# Proteome response to 4 Gy ionizing radiation in PRDX6-knockdown human A549 lung carcinoma cells

A549 lung adenocarcinoma cells depleted of peroxiredoxin 6 by siRNA were exposed to 4 Gy of ionizing radiation and compared with unirradiated knockdown cells. PRDX6 protects membranes from lipid peroxidation. The study asks whether its loss makes cells more sensitive to radiation-induced death, including ferroptosis.

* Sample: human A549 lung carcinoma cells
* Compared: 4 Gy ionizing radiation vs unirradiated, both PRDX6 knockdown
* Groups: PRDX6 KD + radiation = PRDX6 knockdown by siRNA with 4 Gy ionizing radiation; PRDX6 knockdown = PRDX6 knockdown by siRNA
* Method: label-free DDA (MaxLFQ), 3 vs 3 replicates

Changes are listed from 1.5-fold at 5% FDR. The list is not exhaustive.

Of 2971 proteins tested, 43 were higher and 55 lower in “PRDX6 KD + radiation” than in “PRDX6 knockdown”.

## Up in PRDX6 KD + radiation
gene,protein,factor,consistent replicates
AGO2,Protein argonaute-2,8.1×,3/3
BCKDHA,"2-oxoisovalerate dehydrogenase subunit alpha, mitochondrial",2.8×,3/3
FDXR,"NADPH:adrenodoxin oxidoreductase, mitochondrial",2.5×,3/3
LRP10,Low-density lipoprotein receptor-related protein 10,2.4×,3/3
C11orf54,Ester hydrolase C11orf54,2.4×,3/3
TNFRSF10B,Tumor necrosis factor receptor superfamily member 10B,2.2×,3/3
ATP2C1,Calcium-transporting ATPase type 2C member 1,2.1×,3/3
LGALS3BP,Galectin-3-binding protein,2.1×,3/3
PAAF1,Proteasomal ATPase-associated factor 1,2.1×,3/3
RRM2B,Ribonucleoside-diphosphate reductase subunit M2 B,2.1×,3/3
UBAP2,Ubiquitin-associated protein 2,2.1×,3/3
POLR1A,DNA-directed RNA polymerase I subunit RPA1,2×,3/3
DMTN,Dematin,2×,2/2
PON3,Serum paraoxonase/lactonase 3,2×,3/3
GDAP1,Ganglioside-induced differentiation-associated protein 1,1.9×,3/3
STX3,Syntaxin-3,1.8×,3/3
FBXO2,F-box only protein 2,1.8×,2/2
ISOC2,Isochorismatase domain-containing protein 2,1.8×,3/3
GSPT2,Eukaryotic peptide chain release factor GTP-binding subunit ERF3B,1.8×,3/3
ABCC3,ATP-binding cassette sub-family C member 3,1.8×,3/3
SNF8,Vacuolar-sorting protein SNF8,1.8×,3/3
LYAR,Cell growth-regulating nucleolar protein,1.8×,2/2
MRPL19,Large ribosomal subunit protein bL19m,1.8×,3/3
GBA1,Lysosomal acid glucosylceramidase,1.7×,3/3
FBXO22,F-box only protein 22,1.7×,3/3
NDUFS7,"NADH dehydrogenase [ubiquinone] iron-sulfur protein 7, mitochondrial",1.7×,3/3
TIGAR,"Fructose-2,6-bisphosphatase TIGAR",1.7×,3/3
LSG1,Large subunit GTPase 1 homolog,1.7×,3/3
STOM,Stomatin,1.6×,3/3
PCBP3,Poly(rC)-binding protein 3,1.6×,3/3
PI4K2A,Phosphatidylinositol 4-kinase type 2-alpha,1.6×,3/3
MRPL47,Large ribosomal subunit protein uL29m,1.6×,3/3
DPM1,Dolichol-phosphate mannosyltransferase subunit 1,1.6×,3/3
TMEM256,Transmembrane protein 256,1.6×,3/3
NTPCR,Cancer-related nucleoside-triphosphatase,1.6×,3/3
LACTB,"Serine beta-lactamase-like protein LACTB, mitochondrial",1.6×,3/3
EPS8L2,Epidermal growth factor receptor kinase substrate 8-like protein 2,1.6×,3/3
STXBP2,Syntaxin-binding protein 2,1.6×,3/3
PPP1R7,Protein phosphatase 1 regulatory subunit 7,1.6×,3/3
CMBL,Carboxymethylenebutenolidase homolog,1.5×,3/3
MFGE8,Lactadherin,1.5×,3/3
RER1,Protein RER1,1.5×,3/3
MRPS9,Small ribosomal subunit protein uS9m,1.5×,3/3

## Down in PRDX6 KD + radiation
symbol,protein,factor,consistent replicates
GOLGA3,Golgin subfamily A member 3,9.6×,3/3
ZNF787,Zinc finger protein 787,3.5×,2/2
GINS4,DNA replication complex GINS protein SLD5,3.4×,2/2
CKS2,Cyclin-dependent kinases regulatory subunit 2,3.3×,2/2
POLD3,DNA polymerase delta subunit 3,2.8×,3/3
TOP2A,DNA topoisomerase 2-alpha,2.5×,3/3
PBK,Lymphokine-activated killer T-cell-originated protein kinase,2.4×,2/2
CKS1B,Cyclin-dependent kinases regulatory subunit 1,2.4×,2/2
NCAPH,Condensin complex subunit 2,2.3×,2/2
MCM4,DNA replication licensing factor MCM4,2.2×,3/3
GINS3,DNA replication complex GINS protein PSF3,2.1×,3/3
CDC27,Cell division cycle protein 27 homolog,2.1×,3/3
TM9SF2,Transmembrane 9 superfamily member 2,2.1×,3/3
NCAPD2,Condensin complex subunit 1,2.1×,3/3
MCM2,DNA replication licensing factor MCM2,2×,3/3
RBM22,Pre-mRNA-splicing factor RBM22,1.9×,3/3
SMC2,Structural maintenance of chromosomes protein 2,1.9×,3/3
KPNA2,Importin subunit alpha-1,1.9×,3/3
MCM6,DNA replication licensing factor MCM6,1.9×,3/3
RFC2,Replication factor C subunit 2,1.9×,2/2
CDK1,Cyclin-dependent kinase 1,1.8×,3/3
UCK2,Uridine-cytidine kinase 2,1.8×,3/3
TIA1,Cytotoxic granule associated RNA binding protein TIA1,1.8×,2/2
TXLNG,Gamma-taxilin,1.8×,2/2
IK,Protein Red,1.8×,3/3
SMC4,Structural maintenance of chromosomes protein 4,1.8×,3/3
SMC3,Structural maintenance of chromosomes protein 3,1.8×,3/3
MCM3,DNA replication licensing factor MCM3,1.8×,3/3
MCM7,DNA replication licensing factor MCM7,1.8×,3/3
RBM42,RNA-binding protein 42,1.7×,3/3
MRFAP1,MORF4 family-associated protein 1,1.7×,2/2
RAD21,Double-strand-break repair protein rad21 homolog,1.7×,3/3
NUDT1,Oxidized purine nucleoside triphosphate hydrolase,1.7×,3/3
OTUD6B,Deubiquitinase OTUD6B,1.7×,2/2
MCM5,DNA replication licensing factor MCM5,1.7×,3/3
XPO5,Exportin-5,1.7×,3/3
NUP50,Nuclear pore complex protein Nup50,1.7×,3/3
POLE3,DNA polymerase epsilon subunit 3,1.7×,3/3
MSH6,DNA mismatch repair protein Msh6,1.6×,3/3
H1-2,Histone H1.2,1.6×,3/3
RHPN2,Rhophilin-2,1.6×,3/3
ADNP,Activity-dependent neuroprotector homeobox protein,1.6×,2/2
HIP1,Huntingtin-interacting protein 1,1.6×,3/3
TMPO,"Lamina-associated polypeptide 2, isoform alpha",1.6×,3/3
FEN1,Flap endonuclease 1,1.6×,3/3
MSH2,DNA mismatch repair protein Msh2,1.6×,3/3
UBE2A,Ubiquitin-conjugating enzyme E2 A,1.6×,3/3
NLE1,Notchless protein homolog 1,1.6×,3/3
ERVK3-1,Endogenous retrovirus group K3 member 1,1.6×,3/3
PRPF4,U4/U6 small nuclear ribonucleoprotein Prp4,1.6×,3/3
FKBP5,Peptidyl-prolyl cis-trans isomerase FKBP5,1.5×,3/3
NCOA5,Nuclear receptor coactivator 5,1.5×,2/2
POLD1,DNA polymerase delta catalytic subunit,1.5×,3/3
DNAJC9,DnaJ homolog subfamily C member 9,1.5×,3/3
ZC3HAV1L,Zinc finger CCCH-type antiviral protein 1-like,1.5×,2/2

p53 targets rise, including FDXR, TNFRSF10B, RRM2B and TIGAR. Replication and mitosis proteins such as the MCM helicase subunits, GINS3/4, CDK1, TOP2A and condensin components decline, as expected for DNA-damage-induced arrest. Argonaute-2 shows the largest increase, at 8.1-fold.